Title: Whole-cell proteome of the human MV-4;11 leukemia cell line [1-426 of 5974]

MV-4;11 is a human myelomonocytic leukemia line that carries a KMT2A rearrangement and is a standard model for KMT2A-fusion-driven leukemia. Whole-cell lysates of cultured cells were analysed by label-free shotgun proteomics within a panel of AML lines.

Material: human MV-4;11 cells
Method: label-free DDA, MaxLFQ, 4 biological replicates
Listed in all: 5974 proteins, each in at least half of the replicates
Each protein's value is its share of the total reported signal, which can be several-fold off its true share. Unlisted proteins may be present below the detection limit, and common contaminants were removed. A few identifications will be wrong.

gene,name,abundance (%)
ACTG1,"Actin, cytoplasmic 2",1.3
H2BC4/H2BC12/H2BC12L/…,Histone H2B type 1-C/E/F/G/I,0.96
GAPDH,Glyceraldehyde-3-phosphate dehydrogenase,0.88
EEF1A1/EEF1A1P5,Elongation factor 1-alpha 1,0.88
ENO1,Alpha-enolase,0.88
H2AC18/H2AC20,Histone H2A type 2-A,0.8
HSP90AB1,Heat shock protein HSP 90-beta,0.8
EEF2,Elongation factor 2,0.77
ALDOA,Fructose-bisphosphate aldolase A,0.72
HSPD1,"60 kDa heat shock protein, mitochondrial",0.67
NCL,Nucleolin,0.64
HSPA8,Heat shock cognate 71 kDa protein,0.63
MYH9,Myosin-9,0.59
TUBA1B,Tubulin alpha-1B chain,0.56
P4HB,Protein disulfide-isomerase,0.56
TUBB,Tubulin beta chain,0.55
PRKDC,DNA-dependent protein kinase catalytic subunit,0.51
HNRNPA2B1,Heterogeneous nuclear ribonucleoproteins A2/B1,0.48
FLNA,Filamin-A,0.47
H4C1,Histone H4,0.46
H1-2,Histone H1.2,0.44
MSN,Moesin,0.43
HNRNPU,Heterogeneous nuclear ribonucleoprotein U,0.42
CFL1,Cofilin-1,0.42
FASN,Fatty acid synthase,0.41
LCP1,Plastin-2,0.41
PKM,Pyruvate kinase PKM,0.4
LDHA,L-lactate dehydrogenase A chain,0.39
ACTN4,Alpha-actinin-4,0.38
PGK1,Phosphoglycerate kinase 1,0.38
HSPA5,Endoplasmic reticulum chaperone BiP,0.37
CALR,Calreticulin,0.37
HNRNPK,Heterogeneous nuclear ribonucleoprotein K,0.36
TPI1,Triosephosphate isomerase,0.35
HSP90AA1,Heat shock protein HSP 90-alpha,0.35
ATP5F1B,"ATP synthase F(1) complex subunit beta, mitochondrial",0.35
HSPA9,"Stress-70 protein, mitochondrial",0.34
LMNB1,Lamin-B1,0.34
PPIA,Peptidyl-prolyl cis-trans isomerase A,0.33
TLN1,Talin-1,0.33
YWHAE,14-3-3 protein epsilon,0.33
ATP5F1A,"ATP synthase F(1) complex subunit alpha, mitochondrial",0.3
LGALS1,Galectin-1,0.29
NPM1,Nucleophosmin,0.29
CLTC,Clathrin heavy chain 1,0.29
HSP90B1,Endoplasmin,0.28
HNRNPA1,Heterogeneous nuclear ribonucleoprotein A1,0.28
PFN1,Profilin-1,0.28
GPI,Glucose-6-phosphate isomerase,0.27
AHNAK,Neuroblast differentiation-associated protein AHNAK,0.27
PDIA3,Protein disulfide-isomerase A3,0.26
TKT,Transketolase,0.26
HNRNPM,Heterogeneous nuclear ribonucleoprotein M,0.26
LDHB,L-lactate dehydrogenase B chain,0.26
VIM,Vimentin,0.25
CORO1A,Coronin-1A,0.24
HNRNPC,Heterogeneous nuclear ribonucleoproteins C1/C2,0.24
MDH2,"Malate dehydrogenase, mitochondrial",0.24
CCT8,T-complex protein 1 subunit theta,0.23
CAT,Catalase,0.23
H3C15,Histone H3.2,0.23
CANX,Calnexin,0.22
EIF4A1,Eukaryotic initiation factor 4A-I,0.21
H1-5,Histone H1.5,0.21
TRIM28,Transcription intermediary factor 1-beta,0.21
TPM3,Tropomyosin alpha-3 chain,0.21
HNRNPL,Heterogeneous nuclear ribonucleoprotein L,0.21
LRPPRC,"Leucine-rich PPR motif-containing protein, mitochondrial",0.2
PRDX1,Peroxiredoxin-1,0.2
PGAM1,Phosphoglycerate mutase 1,0.2
HNRNPA3,Heterogeneous nuclear ribonucleoprotein A3,0.2
UBA1,Ubiquitin-like modifier-activating enzyme 1,0.2
ACLY,ATP-citrate synthase,0.19
DHX9,ATP-dependent RNA helicase A,0.19
RNH1,Ribonuclease inhibitor,0.19
STIP1,Stress-induced-phosphoprotein 1,0.19
XRCC6,X-ray repair cross-complementing protein 6,0.19
PTBP1,Polypyrimidine tract-binding protein 1,0.19
YWHAZ,14-3-3 protein zeta/delta,0.19
CAP1,Adenylyl cyclase-associated protein 1,0.19
XRCC5,X-ray repair cross-complementing protein 5,0.19
RPL3,Large ribosomal subunit protein uL3,0.18
CCT2,T-complex protein 1 subunit beta,0.18
TMSB4X,Thymosin beta-4,0.18
GANAB,Neutral alpha-glucosidase AB,0.17
EIF3A,Eukaryotic translation initiation factor 3 subunit A,0.17
HNRNPH1,Heterogeneous nuclear ribonucleoprotein H,0.17
RPS3,Small ribosomal subunit protein uS3,0.17
VCP,Transitional endoplasmic reticulum ATPase,0.17
GDI2,Rab GDP dissociation inhibitor beta,0.17
NME2,Nucleoside diphosphate kinase B,0.17
TCP1,T-complex protein 1 subunit alpha,0.17
DDX5,Probable ATP-dependent RNA helicase DDX5,0.17
PLEC,Plectin,0.17
SLC25A6,ADP/ATP translocase 3,0.17
ARHGDIB,Rho GDP-dissociation inhibitor 2,0.16
CCT4,T-complex protein 1 subunit delta,0.16
RPL4,Large ribosomal subunit protein uL4,0.16
MTHFD1,"C-1-tetrahydrofolate synthase, cytoplasmic",0.16
DYNC1H1,Cytoplasmic dynein 1 heavy chain 1,0.16
PTPN6,Tyrosine-protein phosphatase non-receptor type 6,0.16
RPL6,Large ribosomal subunit protein eL6,0.16
RPS3A,Small ribosomal subunit protein eS1,0.16
CCT5,T-complex protein 1 subunit epsilon,0.16
RBBP4,Histone-binding protein RBBP4,0.16
AK2,"Adenylate kinase 2, mitochondrial",0.15
CCT3,T-complex protein 1 subunit gamma,0.15
CCT6A,T-complex protein 1 subunit zeta,0.15
SERBP1,SERPINE1 mRNA-binding protein 1,0.15
RPN1,Dolichyl-diphosphooligosaccharide--protein glycosyltransferase subunit 1,0.15
CLIC1,Chloride intracellular channel protein 1,0.15
ILF3,Interleukin enhancer-binding factor 3,0.15
KPNB1,Importin subunit beta-1,0.15
CALM1,Calmodulin,0.15
RPS4X,"Small ribosomal subunit protein eS4, X isoform",0.15
RPLP0/RPLP0P6,Large ribosomal subunit protein uL10,0.15
CSE1L,Exportin-2,0.15
RPS27A,Ubiquitin-ribosomal protein eS31 fusion protein,0.15
AARS1,"Alanine--tRNA ligase, cytoplasmic",0.14
RAN,GTP-binding nuclear protein Ran,0.14
PRDX2,Peroxiredoxin-2,0.14
TALDO1,Transaldolase,0.14
CCT7,T-complex protein 1 subunit eta,0.14
EPRS1,Bifunctional glutamate/proline--tRNA ligase,0.14
PABPC1,Polyadenylate-binding protein 1,0.14
PA2G4,Proliferation-associated protein 2G4,0.14
KHSRP,Far upstream element-binding protein 2,0.14
RACK1,Small ribosomal subunit protein RACK1,0.14
PTMA,Prothymosin alpha,0.14
EIF5A/EIF5AL1,Eukaryotic translation initiation factor 5A-1,0.14
LMNA,Prelamin-A/C,0.14
RPS2,Small ribosomal subunit protein uS5,0.14
PCBP1,Poly(rC)-binding protein 1,0.13
ACTN1,Alpha-actinin-1,0.13
RPS19,Small ribosomal subunit protein eS19,0.13
GSN,Gelsolin,0.13
PARK7,Parkinson disease protein 7,0.13
HNRNPD,Heterogeneous nuclear ribonucleoprotein D0,0.13
STMN1,Stathmin,0.13
HADHA,"Trifunctional enzyme subunit alpha, mitochondrial",0.13
SND1,Staphylococcal nuclease domain-containing protein 1,0.13
DDX39B,Spliceosome RNA helicase DDX39B,0.13
PHB1,Prohibitin 1,0.13
RPL7,Large ribosomal subunit protein uL30,0.13
MACROH2A1,Core histone macro-H2A.1,0.13
RPS5,Small ribosomal subunit protein uS7,0.13
MATR3,Matrin-3,0.12
PDIA6,Protein disulfide-isomerase A6,0.12
TUFM,"Elongation factor Tu, mitochondrial",0.12
IQGAP1,Ras GTPase-activating-like protein IQGAP1,0.12
SFPQ,"Splicing factor, proline- and glutamine-rich",0.12
HNRNPR,Heterogeneous nuclear ribonucleoprotein R,0.12
HMGB1/HMGB1P1,High mobility group protein B1,0.12
EEF1G,Elongation factor 1-gamma,0.12
PPP2R1A,Serine/threonine-protein phosphatase 2A 65 kDa regulatory subunit A alpha isoform,0.12
TAGLN2,Transgelin-2,0.12
RPLP2,Large ribosomal subunit protein P2,0.12
RPL8,Large ribosomal subunit protein uL2,0.12
DPYSL2,Dihydropyrimidinase-related protein 2,0.12
IDH2,"Isocitrate dehydrogenase [NADP], mitochondrial",0.12
RPL15,Large ribosomal subunit protein eL15,0.12
ACTR3,Actin-related protein 3,0.12
MCM6,DNA replication licensing factor MCM6,0.12
ANXA2/ANXA2P2,Annexin A2,0.12
SYNCRIP,Heterogeneous nuclear ribonucleoprotein Q,0.12
RPL5,Large ribosomal subunit protein uL18,0.11
PRDX3,"Thioredoxin-dependent peroxide reductase, mitochondrial",0.11
H2AC11/H2AC14/H2AC12/…,Histone H2A type 1,0.11
IMPDH2,Inosine-5'-monophosphate dehydrogenase 2,0.11
PAICS,Bifunctional phosphoribosylaminoimidazole carboxylase/phosphoribosylaminoimidazole succinocarboxamide synthetase,0.11
GSTP1,Glutathione S-transferase P,0.11
YWHAG,14-3-3 protein gamma,0.11
RPL7A,Large ribosomal subunit protein eL8,0.11
SET,Protein SET,0.11
APEX1,DNA repair nuclease/redox regulator APEX1,0.11
MCM3,DNA replication licensing factor MCM3,0.11
PYGL,"Glycogen phosphorylase, liver form",0.11
PDIA4,Protein disulfide-isomerase A4,0.11
SSB,Lupus La protein,0.11
HSPA4,Heat shock 70 kDa protein 4,0.11
RPSA,Small ribosomal subunit protein uS2,0.11
RPL12,Large ribosomal subunit protein uL11,0.11
PCNA,Proliferating cell nuclear antigen,0.11
SNRNP200,U5 small nuclear ribonucleoprotein 200 kDa helicase,0.11
IMMT,MICOS complex subunit MIC60,0.11
VDAC1,Non-selective voltage-gated ion channel VDAC1,0.1
RPS13,Small ribosomal subunit protein uS15,0.1
PGD,"6-phosphogluconate dehydrogenase, decarboxylating",0.1
RPL11,Large ribosomal subunit protein uL5,0.1
EEF1D,Elongation factor 1-delta,0.1
ANP32A,Acidic leucine-rich nuclear phosphoprotein 32 family member A,0.1
ITGAL,Integrin alpha-L,0.1
FABP5,Fatty acid-binding protein 5,0.1
TXN,Thioredoxin,0.1
ANXA6,Annexin,0.1
MOB4,MOB-like protein phocein,0.1
PARP1,Poly [ADP-ribose] polymerase 1,0.1
MYO1G,Unconventional myosin-Ig,0.1
PSME1,Proteasome activator complex subunit 1,0.099
IARS1,"Isoleucine--tRNA ligase, cytoplasmic",0.098
WDR1,WD repeat-containing protein 1,0.097
DIAPH1,Protein diaphanous homolog 1,0.097
MCM4,DNA replication licensing factor MCM4,0.096
RPS18,Small ribosomal subunit protein uS13,0.096
PRPF8,Pre-mRNA-processing-splicing factor 8,0.096
VARS1,Valine--tRNA ligase,0.096
ATIC,Bifunctional purine biosynthesis protein ATIC,0.096
RPL17,Large ribosomal subunit protein uL22,0.095
RPL10A,Large ribosomal subunit protein uL1,0.094
YARS1,"Tyrosine--tRNA ligase, cytoplasmic",0.094
HSPH1,Heat shock protein 105 kDa,0.094
FLNB,Filamin-B,0.093
RPS9,Small ribosomal subunit protein uS4,0.093
SF3B1,Splicing factor 3B subunit 1,0.091
RPS7,Small ribosomal subunit protein eS7,0.091
TPR,Nucleoprotein TPR,0.09
ETFA,"Electron transfer flavoprotein subunit alpha, mitochondrial",0.09
RPL13,Large ribosomal subunit protein eL13,0.09
RPL18,Large ribosomal subunit protein eL18,0.09
HNRNPF,Heterogeneous nuclear ribonucleoprotein F,0.089
C1QBP,"Complement component 1 Q subcomponent-binding protein, mitochondrial",0.089
PEBP1,Phosphatidylethanolamine-binding protein 1,0.089
RBMX,"RNA-binding motif protein, X chromosome",0.089
GART,Trifunctional purine biosynthetic protein adenosine-3,0.088
HSPA1A,Heat shock 70 kDa protein 1A,0.088
NONO,Non-POU domain-containing octamer-binding protein,0.088
FKBP4,Peptidyl-prolyl cis-trans isomerase FKBP4,0.087
PRKCSH,Glucosidase 2 subunit beta,0.087
SHMT2,"Serine hydroxymethyltransferase, mitochondrial",0.085
RPL26,Large ribosomal subunit protein uL24,0.085
SAMHD1,Deoxynucleoside triphosphate triphosphohydrolase SAMHD1,0.085
SUPT16H,FACT complex subunit SPT16,0.085
IDH1,Isocitrate dehydrogenase [NADP] cytoplasmic,0.085
MCM7,DNA replication licensing factor MCM7,0.084
LARS1,"Leucine--tRNA ligase, cytoplasmic",0.084
DARS1,"Aspartate--tRNA ligase, cytoplasmic",0.084
CAD,Multifunctional protein CAD,0.084
ACAT1,"Acetyl-CoA acetyltransferase, mitochondrial",0.084
ARPC1B,Actin-related protein 2/3 complex subunit 1B,0.083
DDX21,Nucleolar RNA helicase 2,0.082
RPS10-NUDT3,Small ribosomal subunit protein eS10,0.082
ATP1A1,Sodium/potassium-transporting ATPase subunit alpha-1,0.081
PLIN3,Perilipin-3,0.081
SOD1,Superoxide dismutase [Cu-Zn],0.081
PHB2,Prohibitin-2,0.081
NASP,Nuclear autoantigenic sperm protein,0.081
HNRNPA0,Heterogeneous nuclear ribonucleoprotein A0,0.081
DDX17,Probable ATP-dependent RNA helicase DDX17,0.081
PDCD6IP,Programmed cell death 6-interacting protein,0.08
RUVBL1,RuvB-like 1,0.08
GCN1,Stalled ribosome sensor GCN1,0.08
TOP2B,DNA topoisomerase 2-beta,0.08
RPS6,Small ribosomal subunit protein eS6,0.08
MDH1,"Malate dehydrogenase, cytoplasmic",0.08
PRDX6,Peroxiredoxin-6,0.079
HYOU1,Hypoxia up-regulated protein 1,0.079
HNRNPUL2,Heterogeneous nuclear ribonucleoprotein U-like protein 2,0.079
MAN2B1,Lysosomal alpha-mannosidase,0.079
PPIB,Peptidyl-prolyl cis-trans isomerase B,0.078
XPO1,Exportin-1,0.078
UQCRC2,"Cytochrome b-c1 complex subunit 2, mitochondrial",0.078
RPS11,Small ribosomal subunit protein uS17,0.078
SH3BGRL3,SH3 domain-binding glutamic acid-rich-like protein 3,0.078
NUMA1,Nuclear mitotic apparatus protein 1,0.077
YBX1,Y-box-binding protein 1,0.076
H2AZ2/H2AZ1,Histone H2A.V,0.076
CAPZB,F-actin-capping protein subunit beta,0.076
GARS1,Glycine--tRNA ligase,0.076
TUBB4B,Tubulin beta-4B chain,0.076
RPS12,Small ribosomal subunit protein eS12,0.075
MYL6,Myosin light polypeptide 6,0.075
GLUD1,"Glutamate dehydrogenase 1, mitochondrial",0.075
FH,"Fumarate hydratase, mitochondrial",0.075
ARPC2,Actin-related protein 2/3 complex subunit 2,0.075
HSPE1,"10 kDa heat shock protein, mitochondrial",0.075
PAK2,Serine/threonine-protein kinase PAK 2,0.075
VDAC2,Non-selective voltage-gated ion channel VDAC2,0.075
CAPG,Macrophage-capping protein,0.074
SRSF1,Serine/arginine-rich splicing factor 1,0.074
TFRC,Transferrin receptor protein 1,0.073
RPN2,Dolichyl-diphosphooligosaccharide--protein glycosyltransferase subunit 2,0.073
YWHAB,14-3-3 protein beta/alpha,0.073
EIF3C/EIF3CL,Eukaryotic translation initiation factor 3 subunit C,0.073
CCAR2,Cell cycle and apoptosis regulator protein 2,0.073
FUS,RNA-binding protein FUS,0.073
NUDC,Nuclear migration protein nudC,0.072
RPS8,Small ribosomal subunit protein eS8,0.072
HSPB1,Heat shock protein beta-1,0.072
AHCY,Adenosylhomocysteinase,0.072
LONP1,"Lon protease homolog, mitochondrial",0.071
RPL24,Large ribosomal subunit protein eL24,0.071
S100A4,Protein S100-A4,0.071
ERP29,Endoplasmic reticulum resident protein 29,0.071
SRSF3,Serine/arginine-rich splicing factor 3,0.071
VDAC3,Non-selective voltage-gated ion channel VDAC3,0.071
CHD4,Chromodomain-helicase-DNA-binding protein 4,0.07
PYCARD,Apoptosis-associated speck-like protein containing a CARD,0.07
TARS1,"Threonine--tRNA ligase 1, cytoplasmic",0.07
MCM2,DNA replication licensing factor MCM2,0.07
PTGES3,Prostaglandin E synthase 3,0.07
ITGB2,Integrin beta-2,0.07
MCM5,DNA replication licensing factor MCM5,0.07
ECH1,"Delta(3,5)-Delta(2,4)-dienoyl-CoA isomerase, mitochondrial",0.069
OLA1,Obg-like ATPase 1,0.069
EIF4G1,Eukaryotic translation initiation factor 4 gamma 1,0.069
COPA,Coatomer subunit alpha,0.069
CS,"Citrate synthase, mitochondrial",0.068
ACO2,"Aconitate hydratase, mitochondrial",0.068
HUWE1,E3 ubiquitin-protein ligase HUWE1,0.068
SF3B3,Splicing factor 3B subunit 3,0.068
RPL10,Large ribosomal subunit protein uL16,0.067
HADHB,"Trifunctional enzyme subunit beta, mitochondrial",0.067
ACTC1/ACTA1,"Actin, alpha cardiac muscle 1",0.067
VCL,Vinculin,0.067
EIF3B,Eukaryotic translation initiation factor 3 subunit B,0.067
RPL27A,Large ribosomal subunit protein uL15,0.067
GMPS,GMP synthase [glutamine-hydrolyzing],0.067
IPO5,Importin-5,0.067
RUVBL2,RuvB-like 2,0.066
RPS17,Small ribosomal subunit protein eS17,0.066
HMGB2,High mobility group protein B2,0.066
RPS14,Small ribosomal subunit protein uS11,0.066
WARS1,"Tryptophan--tRNA ligase, cytoplasmic",0.065
RPS16,Small ribosomal subunit protein uS9,0.065
PFKL,"ATP-dependent 6-phosphofructokinase, liver type",0.065
DDX3X,ATP-dependent RNA helicase DDX3X,0.064
EEF1B2,Elongation factor 1-beta,0.064
MYBBP1A,Myb-binding protein 1A,0.064
CAND1,Cullin-associated NEDD8-dissociated protein 1,0.064
RAC2,Ras-related C3 botulinum toxin substrate 2,0.064
RPL18A,Large ribosomal subunit protein eL20,0.064
HMGA1,High mobility group protein HMG-I/HMG-Y,0.063
VPS35,Vacuolar protein sorting-associated protein 35,0.063
EIF5B,Eukaryotic translation initiation factor 5B,0.063
RANBP2,E3 SUMO-protein ligase RanBP2,0.063
SDHA,"Succinate dehydrogenase [ubiquinone] flavoprotein subunit, mitochondrial",0.062
UQCRC1,"Cytochrome b-c1 complex subunit 1, mitochondrial",0.062
ACADVL,"Very long-chain specific acyl-CoA dehydrogenase, mitochondrial",0.062
PSMD2,26S proteasome non-ATPase regulatory subunit 2,0.062
SLC3A2,Amino acid transporter heavy chain SLC3A2,0.062
CDC42,Cell division control protein 42 homolog,0.061
ACTR2,Actin-related protein 2,0.061
TPP2,Tripeptidyl-peptidase 2,0.061
RPL23A,Large ribosomal subunit protein uL23,0.061
HDGF,Hepatoma-derived growth factor,0.061
H1-4,Histone H1.4,0.061
RHOA,Transforming protein RhoA,0.061
COX4I1,"Cytochrome c oxidase subunit 4 isoform 1, mitochondrial",0.061
RPL19,Large ribosomal subunit protein eL19,0.06
DDX1,ATP-dependent RNA helicase DDX1,0.06
TOP1,DNA topoisomerase 1,0.06
EFTUD2,116 kDa U5 small nuclear ribonucleoprotein component,0.06
CAPZA1,F-actin-capping protein subunit alpha-1,0.059
PPA1,Inorganic pyrophosphatase,0.059
ARF1,ADP-ribosylation factor 1,0.059
RARS1,"Arginine--tRNA ligase, cytoplasmic",0.059
HCLS1,Hematopoietic lineage cell-specific protein,0.059
EIF3L,Eukaryotic translation initiation factor 3 subunit L,0.058
ILF2,Interleukin enhancer-binding factor 2,0.058
DDOST,Dolichyl-diphosphooligosaccharide--protein glycosyltransferase 48 kDa subunit,0.058
RPL9,Large ribosomal subunit protein uL6,0.058
RPS20,Small ribosomal subunit protein uS10,0.058
HNRNPUL1,Heterogeneous nuclear ribonucleoprotein U-like protein 1,0.058
NUP210,Nuclear pore membrane glycoprotein 210,0.058
PHGDH,D-3-phosphoglycerate dehydrogenase,0.058
RCC2,Protein RCC2,0.058
SRSF7,Serine/arginine-rich splicing factor 7,0.057
CACYBP,Calcyclin-binding protein,0.057
PCBP2,Poly(rC)-binding protein 2,0.057
THRAP3,Thyroid hormone receptor-associated protein 3,0.057
RANBP1,Ran-specific GTPase-activating protein,0.057
MIF,Macrophage migration inhibitory factor,0.057
BANF1,Barrier-to-autointegration factor,0.057
FBL,rRNA 2'-O-methyltransferase fibrillarin,0.056
GNB1,Guanine nucleotide-binding protein G(I)/G(S)/G(T) subunit beta-1,0.056
SMC1A,Structural maintenance of chromosomes protein 1A,0.056
PNP,Purine nucleoside phosphorylase,0.056
RBBP7,Histone-binding protein RBBP7,0.056
MTDH,Protein LYRIC,0.056
KARS1,Lysine--tRNA ligase,0.056
RPL23,Large ribosomal subunit protein uL14,0.056
EZR,Ezrin,0.055
SMC3,Structural maintenance of chromosomes protein 3,0.055
ATP5PB,"ATP synthase peripheral stalk subunit b, mitochondrial",0.055
U2AF2,Splicing factor U2AF 65 kDa subunit,0.055
CNBP,CCHC-type zinc finger nucleic acid binding protein,0.055
RPL13A,Large ribosomal subunit protein uL13,0.055
ARHGDIA,Rho GDP-dissociation inhibitor 1,0.055
RAP1B/RAP1BL,Ras-related protein Rap-1b,0.055
CYRIB,CYFIP-related Rac1 interactor B,0.054
TXNDC5,Thioredoxin domain-containing protein 5,0.054
NNT,"NAD(P) transhydrogenase, mitochondrial",0.054
SRSF6,Serine/arginine-rich splicing factor 6,0.054
UBE2N,Ubiquitin-conjugating enzyme E2 N,0.054
NSF,Vesicle-fusing ATPase,0.054
GSTO1,Glutathione S-transferase omega-1,0.054
RPL34,Large ribosomal subunit protein eL34,0.054
ESYT1,Extended synaptotagmin-1,0.053
HNRNPAB,Heterogeneous nuclear ribonucleoprotein A/B,0.053
DHX15,ATP-dependent RNA helicase DHX15,0.053
VASP,Vasodilator-stimulated phosphoprotein,0.053
UBA2,SUMO-activating enzyme subunit 2,0.053
RPS25,Small ribosomal subunit protein eS25,0.053
NUDT5,ADP-sugar pyrophosphatase,0.053
PSMD1,26S proteasome non-ATPase regulatory subunit 1,0.053
RAB7A,Ras-related protein Rab-7a,0.053
DNMT1,DNA (cytosine-5)-methyltransferase 1,0.053
AP1B1,AP-1 complex subunit beta-1,0.053
PSME2,Proteasome activator complex subunit 2,0.053
LMNB2,Lamin-B2,0.053
DUT,"Deoxyuridine 5'-triphosphate nucleotidohydrolase, mitochondrial",0.053
RPL28,Large ribosomal subunit protein eL28,0.052
S100A11,Protein S100-A11,0.052
RAB1A,Ras-related protein Rab-1A,0.052
PDLIM1,PDZ and LIM domain protein 1,0.052
EIF2S3/EIF2S3B,Eukaryotic translation initiation factor 2 subunit 3,0.052
CDC37,Hsp90 co-chaperone Cdc37,0.052
FEN1,Flap endonuclease 1,0.052
QARS1,Glutamine--tRNA ligase,0.052
ZYX,Zyxin,0.052
GNAI2,Guanine nucleotide-binding protein G(i) subunit alpha-2,0.052
SLC25A3,Solute carrier family 25 member 3,0.052
FMC1/LUC7L2,Protein FMC1 homolog,0.052
ARPC4,Actin-related protein 2/3 complex subunit 4,0.052
NOP56,Nucleolar protein 56,0.052
ABCE1,ATP-binding cassette sub-family E member 1,0.051

Core histones rank high, and nuclear lamins B1 and B2 are readily detected. This fits a proliferating blast-like cell with a large nucleus.